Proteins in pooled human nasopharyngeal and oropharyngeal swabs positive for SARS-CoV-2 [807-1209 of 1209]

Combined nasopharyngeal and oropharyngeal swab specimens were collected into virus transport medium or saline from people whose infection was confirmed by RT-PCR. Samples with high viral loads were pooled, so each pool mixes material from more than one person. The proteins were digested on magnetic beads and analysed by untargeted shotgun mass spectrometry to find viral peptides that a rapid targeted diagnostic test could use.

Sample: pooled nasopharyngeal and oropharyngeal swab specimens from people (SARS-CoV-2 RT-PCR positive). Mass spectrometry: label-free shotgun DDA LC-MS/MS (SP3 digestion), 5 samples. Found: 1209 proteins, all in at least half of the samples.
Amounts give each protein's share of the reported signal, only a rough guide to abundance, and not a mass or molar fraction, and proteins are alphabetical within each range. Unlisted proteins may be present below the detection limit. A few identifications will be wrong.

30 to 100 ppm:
AARS1; ACTR1A/ACTR1B; ADPRS; APEX1; APOBEC3A/APOBEC3B; ARF6; BLMH; BPNT1; C9; CA2; CALU; CASP7; CEP63.
CLINT1; COPS2; COPS6; COPZ1; CORO1C; CORO7; CTSH; CTSS; CYB5R3; DCTN1; DDX5; DPP7; DPYS.
DPYSL2; DSG3; ECH1; EIF3D; EIF3E; EIF3H; ELOC; ENDOU; ERICH3; FARSB; FLII; FSCN1; GARS1.
GGH; GSTM1; GSTM2; GSTZ1; GYG1; HADH; HAGH; HCLS1; HEXB; HIBCH; HLA-DRA; HNRNPH2; HNRNPUL1.
HYOU1; IFT27; IGHV3-49; KRT14; LRRFIP1; MIF; MTAP; MTHFD1; MUC1; NASP; NME3; NOS2; NPEPL1.
OSCP1; PEPD; PNPO; PPCS; PPIL3; PRKAR1A; PRTN3; PSMB7; PSMD8; PTGR2; PTPN6; PYCARD; RBKS.
RPL26/RPL26L1; RPS23; RPS28; S100P; SALL2; SCRN1; SCRN2; SEC13; SEC23B; SLC7A11; SMS; STAT3; SUB1.
U2AF2; UBA6; UBE2K; UPF1; UQCRC2; VWA5A; WDR54.

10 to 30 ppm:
ACAP1; ACO1; ACOT13; ACY1; ADD1; ADD3; AGT; AIMP1; AIMP2; AK3; ALDH16A1; ANG; ANXA8L1/ANXA8; AP1G1; AP1M2/AP1M1; AP2S1; APCS; ASRGL1; ATG3; ATP6V1E1.
BPI; BPIFB4; BTF3L4; BZW1; C11orf54; C1QB; C4A; CAB39; CAMK2D/CAMK2B; CAPRIN1; CARS1; CASK; CASP1; CASP3; CD44; CDC37; CDH1; CFAP20; CFAP52; CIRBP.
CLCA4; CMBL; CNP; COPS5; COPS7A; CRK; CTNND1; CYB5R2; CYRIB; DCXR; DDT/DDTL; DHX15; DIABLO; DLD; DLG1; DLST; DSC2; DYNC1LI1; ECI1; ECM1.
EFTUD2; EHD4; EIF2AK2; EIF2S2; EIF3G; EIF3M; ENOPH1; EPB41L1; EPHX2; EPS8L1; ERP44; FBXW9; FERMT3; FKBP1A; FKBP3; FNTA; FUS/TAF15; G3BP1; GCHFR; GET3.
GMFG; GMPPA; GMPR; GNA14/GNA11/GNAQ; GPD1L; GPX2; GSTA3; GUK1; H1-10; HDLBP; HLA-C; HNMT; HNRNPH3; HP1BP3; HSD17B4; HSP90AB2P; HSPBP1; HSPE1; IDH3A; IFT25.
IGHD; IGHG4; IGHV5-51; IGKV1-17; IGLV1-51; IL18; IPO5; ISOC1; IST1; KRAS/HRAS/NRAS; KRT15; LANCL1; LGALS7; LGALS9; MAPK3; MAPRE3; MARS1; MAT2B; MB; MGLL.
MLF1; MMP9; MOB1A/MOB1B; MX2; NAXE; NDRG1; NHLRC2; NIPSNAP3A; NT5C2; NT5DC1; NUCB1; NUCKS1; NUDT21; NUDT9; OAS2; OPTN; OSBP; OSTF1; PABPC4; PABPN1.
PACSIN2; PAFAH1B2; PAFAH1B3; PAICS; PARP4; PCBP2; PDAP1; PDCD6; PDLIM1; PITPNB; PLTP; PMM2; PPM1B; PPP1CA; PPP3CA/PPP3CB; PPP5C; PPP6C; PRDX4; PRPF19; PSME3.
PSPC1; PUF60; QDPR; RAB3D; RAC2/RAC3; RARRES1; RBBP4; RBM47; RBP1; RDX; RPA2; RPIA; RPL17; RPL21; RPL23; RPL23A; RPL29; RPL32; RPS14; RPS25.
RPS5; RPS6KA3; S100A14; S100A16; SAE1; SAR1A; SEC24C; SEPTIN11; SERPINB9; SH3BGRL3; SHMT1; SKIC8; SLC25A5; SNRNP70; SNRPA; SNRPN/SNRPB; SNX3; SPRR3; SQOR; SRP9.
SRSF1; SRSF6; STAT2; STRAP; SWAP70; TBCB; TJP2; TMPO; TNPO1; TOM1; TP53I3; TUBA4A; U2AF1; UBA2; UBA3; UBE2I; UBLCP1; UBR4; UFM1; UQCRC1.
VASP; VDAC1; VMO1; XRN2; YBX1.

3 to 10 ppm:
ACOT1/ACOT2; ADK; AP2A1/AP2A2; AP3B1; ARL1; ATP5F1C; BPGM; C1S; C6; CAP2; CFI; CPNE1; CST4.
CUL2; DCUN1D1; DNAH2; DNM1L; DPCD; DSP; FAH; FN3KRP; FTH1; GAPVD1; GNPDA2; H6PD; HADHB.
HDAC1/HDAC2; HDDC3; HSD17B10; HUWE1; IFI44; IFIH1; IGHV1-46; IMPDH2; KLK10; KYNU; LAMP1; LARS1; LASP1.
LRRC47; LYPLA1; MAP2K1; MAP2K2; MAPK14; MYO1B/MYO1A; NCKAP1; NIT1; NME7; NMT1; NQO2; PAK1; PARP1.
PFAS; PML; PPA2; PPP4C; PRPS2; PSPH; RAB1B; RAB21; RABGGTB; RCC2; RNF213; RPS19; RTCA.
SDHA; SNRPA1; SNX5; SRSF7; STK24; STK39; STOM; SULT2B1; TOLLIP; TPMT; TSNAX; TUBA1A/TUBA3D/TUBA3C; VDAC2.
VPS4B; ZFYVE26.